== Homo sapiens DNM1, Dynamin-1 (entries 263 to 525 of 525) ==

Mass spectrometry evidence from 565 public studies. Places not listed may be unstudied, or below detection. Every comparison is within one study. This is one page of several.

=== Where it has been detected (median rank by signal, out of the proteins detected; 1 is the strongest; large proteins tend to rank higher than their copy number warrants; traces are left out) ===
- kidney [#3400 of 6400 (1 study)]
- trophoblast stem cells [#2800 of 4400 (1 study)]
- AC16 cells (Homo sapiens with Severe acute respiratory syndrome coronavirus 2) [#2800 of 4400 (1 study)]
- lung [#3900 of 8300 (2 studies, 2900 to 4900)]
- HT-1080 cells [#4000 of 8500 (2 studies, 3700 to 4300)]
- HFFF2 cells (Homo sapiens with Human betaherpesvirus 5) [#3600 of 6800 (1 study)]
- IMR-90 cells [#3700 of 7500 (1 study)]
- organotypic epidermis [#3600 of 6700 (1 study)]
- pancreas [#3500 of 6400 (3 studies, 1600 to 3600)]
- occipital artery [#2900 of 4200 (1 study)]
- hTERT RPE-1 cells [#3900 of 7800 (2 studies, 3500 to 4200)]
- U251 cells [#3600 of 6500 (2 studies, 3200 to 4000)]
- blastocyst [#3500 of 5800 (1 study)]
- heart left ventricle [#3400 of 5500 (1 study)]
- Panc-1 cells [#3800 of 6900 (2 studies, 3300 to 4300)]
- HUVEC [#3500 of 6000 (1 study)]
- kidney tubular epithelial cells [#4400 of 9200 (1 study)]
- differentiated neural progenitor cells [#3500 of 5900 (1 study)]
- BT-474 cells [#3200 of 4800 (1 study)]
- lung tumor [#3800 of 6600 (3 studies, 3100 to 4300)]
- metastatic pancreatic ductal adenocarcinoma tumor [#3900 of 7000 (1 study)]
- T-REx-293 cells [#4400 of 8900 (1 study)]
- induced pluripotent stem cells [#4200 of 8000 (7 studies, 1100 to 5600)]
- BT-549 cells [#3900 of 7000 (1 study)]
- 22Rv1 cells [#3700 of 6100 (2 studies, 3300 to 4100)]
- neural progenitor cells [#4000 of 7300 (3 studies, 910 to 4800)]
- HEK293T cells (Homo sapiens with Severe acute respiratory syndrome coronavirus 2) [#3400 of 5200 (1 study)]
- ovarian tumor [#4300 of 8100 (2 studies, 4100 to 4400)]
- exocrine pancreas parenchyma [#3700 of 5900 (1 study)]
- low-grade serous ovarian carcinoma cell lines [#3500 of 5500 (1 study)]
- telencephalic organoids [#3700 of 5900 (1 study)]
- pancreatic stroma [#3500 of 5300 (1 study)]
- osteoblasts [#4100 of 7100 (1 study)]
- liver [#3700 of 5800 (4 studies, 2200 to 3900)]
- HFF-1 cells (Homo sapiens with Human betaherpesvirus 5) [#3400 of 5100 (1 study)]
- SKM-1 cells [#3800 of 6000 (1 study)]
- tumor pericytes [#3700 of 5600 (1 study)]
- HFFF-TERT fibroblasts (Homo sapiens with Human betaherpesvirus 5) [#4100 of 7000 (2 studies, 3900 to 4300)]
- MRC-5 cells [#3900 of 5900 (1 study)]
- Huh7 cells [#4600 of 8200 (5 studies, 340 to 6900)]
- double-positive cells [#3900 of 5800 (1 study)]
- Calu-3 cells (Homo sapiens with Severe acute respiratory syndrome coronavirus 2) [#4400 of 7500 (2 studies, 3600 to 5300)]
- iPSC-derived endothelial cells [#4200 of 6700 (1 study)]
- proximal tubular epithelial cells [#4100 of 6400 (1 study)]
- HaCaT cells [#4900 of 9000 (2 studies, 4300 to 5500)]
- OPM-2 cells [#4800 of 8100 (1 study)]
- MRC-5 cells (Homo sapiens with Simian adenovirus Y25 with Severe acute respiratory syndrome coronavirus 2) [#4100 of 5900 (1 study)]
- melanoma [#4600 of 7300 (1 study)]
- Jurkat cells [#4600 of 7500 (6 studies, 2500 to 5500)]
- gastric cancer cell lines [#4600 of 7500 (1 study)]
- neural stem cells [#4900 of 8400 (2 studies, 4400 to 5500)]
- GAMG cells [#4400 of 6600 (1 study)]
- head and neck squamous cell carcinoma tumor [#5200 of 9200 (1 study)]
- iPSC-derived midbrain progenitor cells [#4500 of 6700 (1 study)]
- enteroids [#4400 of 6300 (1 study)]
- Huh7 cells (Homo sapiens with MERS coronavirus) [#4600 of 6900 (1 study)]
- LPS141 cells [#4600 of 6600 (1 study)]
- urothelial cells [#4900 of 7500 (1 study)]
- CD34+ hematopoietic stem/progenitor cells [#4700 of 7000 (1 study)]
- H441 cells [#5000 of 7600 (1 study)]
- urothelial cells (Homo sapiens with BK polyomavirus) [#5100 of 7500 (1 study)]
- iPSC-derived cardiomyocytes [#6300 of 11000 (1 study)]
- A431 cells [#5400 of 7900 (1 study)]
- LS180 cells [#6600 of 11000 (1 study)]
- embryoid bodies [#6500 of 9500 (1 study)]

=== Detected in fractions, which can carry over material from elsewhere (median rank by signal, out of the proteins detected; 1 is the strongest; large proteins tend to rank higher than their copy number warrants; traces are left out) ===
- angular gyrus, sarkosyl-insoluble fraction [#19 of 7500 (1 study)]
- cerebral cortex, insoluble fraction [#10 of 1200 (1 study)]
- cerebral cortex, synaptoneurosomes [#22 of 5400 (1 study)]
- parietal cortex, extracellular matrix [#17 of 590 (1 study)]
- brain, sarkosyl-insoluble fraction [#35 of 2500 (1 study)]
- angular gyrus, Sarkosyl-soluble fraction [#50 of 4000 (1 study)]
- brain white matter, myelin [#68 of 4600 (1 study)]
- cerebral cortex, synaptosomes [#31 of 840 (1 study)]
- frontal cortex, sarkosyl-insoluble fraction [#42 of 1400 (2 studies, 30 to 54)]
- middle frontal gyrus, membranes [#54 of 1700 (1 study)]
- frontal cortex, extracellular matrix [#41 of 900 (1 study)]
- cerebral cortex, sarkosyl-insoluble fraction [#73 of 1800 (1 study)]
- iPSC-derived cortical neurons, insoluble fraction [#98 of 3200 (1 study)]
- cerebral cortex, microvessels [#160 of 6100 (1 study)]
- white matter, extracellular vesicles [#130 of 3500 (1 study)]
- subventricular zone, extracellular matrix [#71 of 700 (1 study)]
- hippocampus, extracellular vesicles [#91 of 870 (1 study)]
- spinal cord, synaptoneurosomes [#230 of 5500 (1 study)]
- prefrontal cortex, large extracellular vesicles [#110 of 1100 (1 study)]
- substantia nigra pars compacta, neuromelanin granules [#140 of 1200 (1 study)]
- spinal cord, insoluble fraction [#110 of 690 (1 study)]
- brain microvessels, microvessels [#180 of 1600 (1 study)]
- frontal cortex, high-speed pellet [#150 of 1100 (1 study)]
- hippocampus, extracellular matrix [#100 of 500 (1 study)]
- retina, extracellular vesicles [#170 of 1300 (1 study)]
- brain, extracellular matrix [#170 of 1200 (1 study)]
- OVCAR-8 cells, cell surface [#200 of 1300 (1 study)]
- caudate nucleus, extracellular vesicles [#160 of 840 (1 study)]
- prefrontal cortex, extracellular vesicles [#180 of 820 (1 study)]
- frontal cortex, aggregate-depleted supernatant [#250 of 1500 (1 study)]
- cingulate gyrus, sarkosyl-insoluble fraction [#240 of 1100 (1 study)]
- substantia nigra, neuromelanin granules [#310 of 1800 (1 study)]
- fetal cortex cerebroids, soluble ECM fraction [#430 of 2800 (1 study)]
- substantia nigra, synaptosomes [#270 of 1100 (1 study)]
- MDA-MB-231 cells, mitochondria [#440 of 2100 (1 study)]
- hippocampus, lysis buffer extract [#740 of 4300 (1 study)]
- brain, extracellular vesicles [#560 of 2400 (2 studies, 200 to 930)]
- fetal cortex cerebroids, insoluble extracellular matrix fraction [#640 of 2500 (1 study)]
- hippocampus, RIPA buffer extract [#880 of 4200 (1 study)]
- retina, RIPA buffer extract [#1100 of 4600 (1 study)]
- neuroblastoma xenograft, plasma membrane [#1200 of 4400 (1 study)]
- iPSC-derived cardiac fibroblast matrix, decellularized extracellular matrix [#1400 of 5700 (1 study)]
- fibroblasts, organelles (Homo sapiens with Murine respirovirus) [#1500 of 6700 (1 study)]
- fibroblasts, organelles [#1500 of 6700 (1 study)]
- retina, lysis buffer extract [#1300 of 4400 (1 study)]
- A549 cells, late endosomes (Homo sapiens with Influenza A virus) [#2000 of 7200 (1 study)]
- IMR-90 cells, soluble fraction [#2100 of 7100 (1 study)]
- A549 cells, early endosomes (Homo sapiens with Influenza A virus) [#2200 of 7400 (1 study)]

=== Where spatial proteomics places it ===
- nucleus (UniProt gives cell membrane and membrane) [U2OS cells, CFBE41o- cells]
- 60S ribosome [U2OS cells]
- cytosol, including cytoskeleton [MCF7 cells]

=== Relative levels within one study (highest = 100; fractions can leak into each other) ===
- kidney cancer cell lines 100, biliary tract cancer cell lines 54, autonomic ganglia cancer cell lines 47, thyroid cancer cells 42, down to skin cancer cell lines 14
- HCC1569 cells 100, HCC70 cells 55, MCF7 cells 53, HCC1187 cells 44, down to SK-BR-3 cells 27
- MDA-MB-157 cells 100, HCC38 cells 72, MCF7 cells 55, SUM149PT cells 47, down to T47D cells 22
- HCC2157 cells 100, MDA-MB-231 cells 82, HCC1599 cells 77, HCC1937 cells 66, down to BT-549 cells 52
- cortical neurons 100, neural progenitor cells 31, induced pluripotent stem cells 23
- HT-29 cells 100, induced pluripotent stem cells 11, RKO cells 11
- A-498 cells 100, ACHN cells 7, Caki-2 cells 7
- SEM cells 100, RPMI-8402 cells 67, NALM-6 cells 64, PF-382 cells 49, down to PEER cells 8
- TT cells 100, COR-L24 cells 76, KYSE-270 cells 37, SU.86.86 cells 1
- spinal cord 100, subplate 76, striatum 46, cerebellar white matter 46, down to lateral ganglionic eminence 12
- SK-N-AS cells 100, Jurkat cells 29, CAL-33 cells 29, HEK293T cells 23
- U2OS cells 100, RPE1 cells 46, HEK293T cells 18, HCT116 cells 4
- PH5CH hepatocytes 100, SNU-387 cells 39, PLC/PRF/5 cells 36, HuH-1 cells 35, down to HepG2 cells 15
- BLM cells 100, SK-MEL-147 cells 55, MCF7 cells 33, LPS141 cells 23, down to NCI-H1975 cells 6
- AsPC-1 cells 100, SW1990 cells 9, PANC-1 cells 1
- A549 cells 100, U2OS cells 69, Jurkat cells 15, HEK293 cells 12, down to HepG2 cells 2
- PH5CH cells 100, PH5CM-LTb1 cells 96, PH5CH-LTm cells 82, SNU-387 cells 39, down to HepG2 cells 15
- MDA-MB-231 cells mitochondria 100, MCF-12F cells mitochondria 19, T47D cells mitochondria 11
- NOMO-1 cells 100, MOLM-16 cells 29, K562 cells 20
- fractions of HEK293T cells: whole 100, microsomes 61, REEP5-positive ER membrane vesicles 50
- fractions of HEK293T cells: SEC61b-positive ER membrane vesicles 100, whole 62, microsomes 47

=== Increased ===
- term vs second trimester gestation, in extracellular vesicles isolated from human amniotic fluid: 1.9× (n=6)
- SARS-CoV-2 infection (24 h) vs mock, in human Calu-3 cells: 1.5× (n=3)
- day 43 vs day 0 of differentiation, in human cerebral organoids derived from stem cells: 2× (n=4)
- day 70 vs day 0 of differentiation, in human cerebral organoids derived from stem cells: 3× (n=4)
- day 120 vs day 0 of differentiation, in human cerebral organoids derived from stem cells: 2.7× (n=4)
- doxycycline-induced EWSR1-ERG knockdown vs untreated, in human CHLA-25 Ewing sarcoma cells with doxycycline-inducible EWSR1-ERG shRNA: 1.8× (n=3)
- neurons vs neural progenitor cells, in cortical neurons differentiated from human induced pluripotent stem cells vs neural progenitor cells differentiated from human induced pluripotent stem cells: 2.9× (n=6)
- 14 days of differentiation (PBS) vs undifferentiated, in human neural stem cells differentiated in culture for 14 days vs human neural stem cells in culture: 4× (n=3)
- 60 days of differentiation vs undifferentiated stem cells, in human neocortex-derived neuroepithelial stem cell cultures: 1.7× (n=3)
- embryoid bodies vs iPSCs, in embryoid bodies differentiated from human hi12 iPSCs vs human hi12 induced pluripotent stem cells: 1.7× (n=3)
- SBDS siRNA vs AllStars control siRNA, 4 days, in human foreskin fibroblast line hFF: 1.4× (n=3)
- YRDC knockdown vs control knockdown, both in high threonine medium, in human GSC456 glioblastoma stem cells: 1.4× (n=4)
- gefitinib-resistant HCC827/GR vs parental HCC827, in human HCC827 lung adenocarcinoma cells: 4.8× (n=3)
- TGFB1 (10 ng/mL, 48 h) vs untreated, in human HCCLM3 hepatocellular carcinoma cells: 1.6× (n=3)
- ATP5F1B knockout vs wild type, in human HEK293 cells: 2.3× (n=3)
- chronic heat stress 39 °C for 4 days vs 37 °C, Hsp90α knockout, in human HEK293T cells: 1.7× (n=3)
- chronic heat stress 39 °C for 4 days vs 37 °C, Hsp90β knockout, in human HEK293T cells: 1.5× (n=3)
- PSTK knockout vs wild type, in human HT-1080 cells: 4.8× (n=5)
- PSTK knockout vs wild type, both treated with BSO, in human HT-1080 cells: 5.4× (n=5)
- PHLDA1 silencing vs control shRNA, in human IMR-32 neuroblastoma cells stably transduced with shRNA lentivirus: 2.2× (n=5)
- Ngn2-induced neurons (18 days) vs hiPSCs, in human hiPSC-derived Ngn2-induced neurons vs human hiPSCs: 7.3× (n=2)
- day 1 vs day 0 of neuronal differentiation, in H9 human embryonic stem cells differentiating into induced neurons by NGN2 induction: 1.3× (n=2)
- day 2 vs day 0 of neuronal differentiation, in H9 human embryonic stem cells differentiating into induced neurons by NGN2 induction: 4.6× (n=2)
- day 4 vs day 0 of neuronal differentiation, in H9 human embryonic stem cells differentiating into induced neurons by NGN2 induction: 8.4× (n=2)
- day 6 vs day 0 of neuronal differentiation, in H9 human embryonic stem cells differentiating into induced neurons by NGN2 induction: 10× (n=2); this study has 3 more such comparisons
- 9 days of differentiation vs undifferentiated iPSCs, in human iPSC-derived NGN2-induced glial-free excitatory neurons (igNeurons) differentiated from iPSCs: 3× (n=3)
- day 40 neurons vs undifferentiated iPSCs, in human iPSC-derived NGN2-induced glial-free excitatory neurons (igNeurons) differentiated from iPSCs: 6.6× (n=3)
- day 7 of neuronal induction vs undifferentiated iPSCs, in human iPSC-derived cells carrying doxycycline-inducible NGN2, cultured feeder-free: 24× (n=3)
- day 14 of neuronal induction vs undifferentiated iPSCs, in human iPSC-derived cells carrying doxycycline-inducible NGN2, cultured feeder-free: 31× (n=3)
- TNFα and IL-1β stimulation (14 days) vs unstimulated, in small extracellular vesicles from the supernatant of human iPSC-derived astrocytes: 2.7× (n=5)
- passage 0 vs day 17 of differentiation, in human induced pluripotent stem cells differentiated into keratinocytes in culture: 1.7× (n=5)
- day 3 of neuronal differentiation vs undifferentiated iPSCs, in human KOLF2.1J iPSCs differentiated into neurons in culture: 7.1× (n=5)
- day 7 of neuronal differentiation vs undifferentiated iPSCs, in human KOLF2.1J iPSCs differentiated into neurons in culture: 13× (n=5)
- day 10 of neuronal differentiation vs undifferentiated iPSCs, in human KOLF2.1J iPSCs differentiated into neurons in culture: 18× (n=5)
- day 14 of neuronal differentiation vs undifferentiated iPSCs, in human KOLF2.1J iPSCs differentiated into neurons in culture: 23× (n=5); this study has 2 more such comparisons
- day 5 vs day 3 of doxycycline-induced NGN3 differentiation, in human NGN3-inducible iPSC-derived neurons (NGN3m line) differentiated in culture: 4.9× (n=3)
- apical-out suspension culture vs Matrigel culture, both in differentiation medium for 6 days, in human jejunal enteroids derived from adult stem cells: 4.8× (n=4)
- chronic BRAF-inhibitor resistant vs parental, both DMSO-treated, in human K029A melanoma cells: 12× (n=3)
- 10 nM R1881 vs ethanol vehicle, in human LNCaP cells grown in charcoal-stripped serum medium: 1.6× (n=3)
- day 15 of differentiation vs day 0, wild type, in human LUHMES cells differentiated towards neurons in culture: 8.6× (n=3)
- tamoxifen-resistant (TAMR) vs parental, both serum-starved and unstimulated, in human MCF7 breast cancer cells: 2.4× (n=3)
- tamoxifen-resistant (TAMR) cells with 4-hydroxytamoxifen vs parental cells in normal medium, in human MCF7 breast cancer cells: 1.7× (n=3)
- differentiation time point 10 vs time point 1, in human iPSC-derived patterned motor neurons: 4.5× (n=2)
- PC3 prostate cancer cells vs benign RWPE-1 cells, both in MEM, in human PC3 prostate cancer cells vs human RWPE-1 benign prostate epithelial cells: 2× (n=3)
- palbociclib alone (enlarged) vs palbociclib plus Torin1 for 6 days, in human RPE1 cells arrested in G1 with palbociclib: 2.6× (n=3)
- enlarged cells vs contact-inhibited cells, both in palbociclib for 6 days, in human RPE1 cells arrested in G1 with palbociclib: 1.6× (n=3)
- 10 µM TBBPA vs DMSO (8 days), in in vitro differentiated human SGBS adipocytes: 1.6× (n=4)
- 10 µM TCBPA vs DMSO (8 days), in in vitro differentiated human SGBS adipocytes: 2× (n=4)
- leiomyosarcoma vs undifferentiated pleomorphic sarcoma, in formalin-fixed paraffin-embedded soft tissue sarcoma tumours from patients: 2.4× (n=10)
- MZ1-resistant vs parental, in human SUM159 breast cancer cells: 2.2× (n=4)
- SW620 vs SW480 cells, in human SW620 colorectal adenocarcinoma cells vs human SW480 colorectal adenocarcinoma cells: 2× (n=3)
- day 90 vs day 60, in intact dorsal forebrain-enriched telencephalic organoids grown from human H9 embryonic stem cells: 1.5× (n=3)
- olaparib vs DMSO, both ARH3 knockout with 90 min H2O2, in chromatin fraction of human U2OS ARH3 knockout cells: 1.7× (n=4)

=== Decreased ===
- c9+FTLD-TDP vs healthy control, in brain tissue from human donors: 4.7× (n=10)
- development group (neonates and infants) vs children and adults, in brain microvessels isolated from post-mortem human cortex: 2.5× (n=10)
- cerebral amyloid angiopathy vs non-demented controls (Braak 0-3), in frontal cortex tissue homogenates from human donors: 2× (n=5)
- L444P GCase overexpression vs empty vector, in human Flp-In T-REx HEK293 cells inducibly expressing V5-FLAG-tagged GCase or empty vector: 1.4× (n=2)
- HCMV infection (48 h) vs mock, in wild-type cells, in human HFF-1 foreskin fibroblasts: 1.9× (n=4)
- HCMV infection (72 h) vs mock, in wild-type cells, in human HFF-1 foreskin fibroblasts: 1.9× (n=4)
- HCMV infection (72 h) vs mock, in ZAP knockout cells, in human HFF-1 foreskin fibroblasts: 2.6× (n=4)
- NCGC-6782 (1 µM, 24 h) vs DMSO, in human HT-1080 cells: 1.6× (n=4)
- pro-fibrotic conditions (no bFGF, higher seeding density) vs control (bFGF), in decellularized extracellular matrix deposited by iPSC-derived cardiac fibroblasts: 2× (n=3)
- day 60 vs day 5 of maturation, wild type, in human iPSC-derived cardiomyocytes: 3.4× (n=3)
- day 17 of differentiation vs day 0, in human induced pluripotent stem cells differentiated into keratinocytes in culture: 2× (n=5)
- day 59 duct-like organoids vs day 13 pancreatic progenitors, in pancreatic cells differentiated in vitro from human embryonic stem cell line HUES8: 2.5× (n=3)
- long-term zinc treatment vs untreated, in human PC-3 prostate cancer cells: 4× (n=3)
- rosiglitazone vs DMSO (8 days), in in vitro differentiated human SGBS adipocytes: 1.8× (n=3)
- retinoic acid (7 days) vs vehicle, in human SH-SY5Y neuroblastoma cells: 1.6× (n=3)
- differentiation for 10 days vs undifferentiated, wild type, in human SH-SY5Y neuroblastoma cells: 1.7× (n=3)
- 7 days after wounding vs 1 day after wounding, in full-thickness skin biopsies from leg wounds of healthy older adults: 1.4× (n=14)
- chronic vs acute stimulation at day 6, in in vitro stimulated primary human T cells: 1.8× (n=3)
- temozolomide for 21 days vs untreated, in human U251 glioblastoma cells under continuous temozolomide treatment: 1.6× (n=5)
- TA shRNA knockdown vs no knockdown, both with doxycycline for 9 days, in human WaGa Merkel cell carcinoma cells: 2× (n=3)
- TA shRNA knockdown vs wild type (10 days), in human WaGa Merkel cell carcinoma cells: 1.5× (n=3)

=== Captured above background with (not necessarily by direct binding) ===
- EMC1-myc (Bpa variants) pull-down vs empty vector control, in anti-myc pull-downs from human HEK293T cells: 3.4× (n=4)
- MCL1 pull-down vs control IgG, in control siRNA cells, in immunoprecipitates from human U2OS cells: quantified only in MCL1 IP, control siRNA (n=3)
- MCL1 pull-down vs control IgG, in HUWE1 siRNA cells, in immunoprecipitates from human U2OS cells: quantified only in MCL1 IP, HUWE1 knockdown (n=3)
- surface-biotinylated capture vs control capture, hypoxia, in streptavidin pull-downs from human U87MG glioma cells: 8.3× (n=3)
- endocytosed biotinylated capture vs control capture, hypoxia, in streptavidin pull-downs from human U87MG glioma cells: 4.7× (n=3)

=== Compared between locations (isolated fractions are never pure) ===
- embryonal carcinoma cells vs foreskin fibroblasts, in Homo sapiens: quantified only in Fibroblasts (n=3)
- density fraction 4 (endo-lysosomal-enriched EVs) vs fraction 1 (plasma membrane-enriched EVs), in extracellular vesicles isolated by density gradient from postmortem brain tissue of individuals with Alzheimer's disease: 5.1× higher (n=8)
- density fraction 8 vs fraction 1, in extracellular vesicles isolated by density gradient from postmortem brain tissue of individuals with Alzheimer's disease: 4.9× higher (n=5)
- nucleus vs cytosol, resting cells, in Homo sapiens CD4+ T cells: 4.8× lower (n=3)
- membrane/organelle fraction vs cytosol, resting cells, in Homo sapiens CD4+ T cells: 3.6× lower (n=3)
- artery vs adjacent parenchyma, non-demented control, in Homo sapiens: 3.7× lower (n=4)
- isolated cerebral vessels vs bulk cortical tissue, in cortical brain tissue of healthy adult humans: 6.9× lower (n=4)
- cultured fibroblasts vs cultured keratinocytes, in Homo sapiens: 6.2× higher (n=5)
- embryonic stem cells vs foreskin fibroblasts, in Homo sapiens: quantified only in Fibroblasts (n=3)
- fibroblastic foci vs IPF alveoli, in laser-capture microdissected formalin-fixed lung tissue from humans: 4.6× lower (n=12)
- foreskin fibroblasts vs H9 embryonic stem cells, in Homo sapiens: 1.4× higher (n=3)
- nuclear vs cytoplasmic fraction, mock-infected, in Homo sapiens foreskin fibroblasts: 1.8× lower (n=3)
- microsomes vs cell lysate, in human HEK293T cells expressing cleavable epitope-tagged REEP5: 1.7× lower (n=3)
- microsomes vs cell lysate, in human HEK293T cells expressing cleavable epitope-tagged SEC61b: 1.4× lower (n=3)
- HepG2 cells vs PH5CH hepatocytes, in Homo sapiens: 6.5× lower (n=3)
- HLE cells vs PH5CH hepatocytes, in Homo sapiens: 4.1× lower (n=3)
- HT-29 cells vs iPSCs, in Homo sapiens: 9.5× higher (n=3)
- blood vessels vs alveoli, in laser-microdissected formalin-fixed paraffin-embedded lung sections from people with idiopathic pulmonary fibrosis: 3.5× higher (n=3)
- hSYN1::dTomato+ neurons vs SOX2::EGFP+ progenitors at day 40, in Homo sapiens: 3.6× higher (n=3)
- islets vs exocrine tissue, non-pregnant, in Homo sapiens: 2.8× higher (n=6)
- large EVs vs small EVs, both from non-demented controls, in Homo sapiens prefrontal cortex: 3.3× higher (n=3, technical repeats)
- spinal cord vs cerebral cortex, in formalin-fixed paraffin-embedded mid-gestation human fetal brain tissue (14-16 gestational weeks): 2.4× higher (n=6)
- small extracellular vesicles vs cell lysate, in human SW620 colorectal cancer cells: quantified only in SW620 sEV (n=3)
- large extracellular vesicles vs cell lysate, in human SW620 colorectal cancer cells: quantified only in SW620 lEV (n=3)
- small membrane-bound remnants vs cell lysate, in human SW620 colorectal cancer cells: quantified only in SW620 sMB-R (n=3)
- fibroblast-like synoviocytes vs mesenchymal stromal cells, in Homo sapiens: 38× higher (n=5)
- whole adipose tissue vs stromal vascular fraction, in Homo sapiens: 1.8× lower (n=7)
- white matter vs cortex in control brain, in laser-microdissected formalin-fixed post-mortem human brain tissue: 2.1× lower (n=3)

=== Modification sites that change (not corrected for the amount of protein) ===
- S774 phosphorylation (Q05193): CT45 siRNA vs control siRNA, untreated, in human 59M ovarian cancer cells: 1.6× higher (n=4)
- S774 phosphorylation (Q05193): SARS-CoV-2 infection (24 h) vs mock, in human A549-ACE2 cells: 1.5× higher (n=3)
- S774 phosphorylation (Q05193): monkeypox virus infection (24 h) vs mock, in human foreskin fibroblast HFF-1 cells: 3.8× lower (n=5)
- S774 phosphorylation (Q05193): okadaic acid vs untreated, in human retinal pigment epithelial cells: 1.3× lower (n=3)
- S774 phosphorylation (Q05193): 4 days vs 0 min of differentiation, in human pluripotent stem cells differentiating into cerebral organoids: 1.6× higher (n=4)
- S774 phosphorylation (Q05193): 8 days vs 0 min of differentiation, in human pluripotent stem cells differentiating into cerebral organoids: 1.8× higher (n=4)
- S774 phosphorylation (Q05193): MRTX1257 (72 h) vs DMSO, in human SW837 colorectal cancer cells: 1.4× higher (n=4)
- S777 phosphorylation (Q05193): LB-100 (4 µM, 12 h) vs untreated, in human SW-480 colorectal adenocarcinoma cells: 1.6× lower (n=4)
- S778 phosphorylation (Q05193): 10% serum (10 min) vs untreated, in human HaCaT cells: 15× lower (n=4)
- S778 phosphorylation (Q05193): cisplatin for 24 h vs untreated, V5 control cells, in human OVCAR5 ovarian cancer cells: 2.6× higher (n=4)
- S778 phosphorylation (Q05193): cisplatin for 24 h vs untreated, V5-CT45 cells, in human OVCAR5 ovarian cancer cells: 4.2× higher (n=4)
- S778 phosphorylation (Q05193): 8 days vs 0 min of differentiation, in human pluripotent stem cells differentiating into cerebral organoids: 1.4× higher (n=4)
- S778 phosphorylation (Q05193): MRTX1257 (72 h) vs DMSO, in human SW837 colorectal cancer cells: 2× higher (n=4)
- S778 phosphorylation (Q05193): 10 µM ALGERNON (72 h) vs untreated, in human U251 glioblastoma cells: 1.6× lower (n=4)
- S817 phosphorylation (Q05193): 10% serum (10 min) vs untreated, in human cardiac myocytes (HCM) in culture: 2.2× higher (n=4)
- S822 phosphorylation (Q05193): 10% serum (10 min) vs untreated, in human cardiac myocytes (HCM) in culture: 4.9× higher (n=4)
- T776 phosphorylation (Q05193): carboplatin vs untreated, control siRNA, in human 59M ovarian cancer cells: 11× higher (n=4)
- T776 phosphorylation (Q05193): cisplatin for 24 h vs untreated, V5 control cells, in human OVCAR5 ovarian cancer cells: 3.7× higher (n=4)
- T780 phosphorylation (Q05193): kinase-dead DYRK1A(K188R)-SFB vs wild-type DYRK1A-SFB overexpression, in human RPE-1 retinal pigment epithelial cells: 1.4× higher (n=4)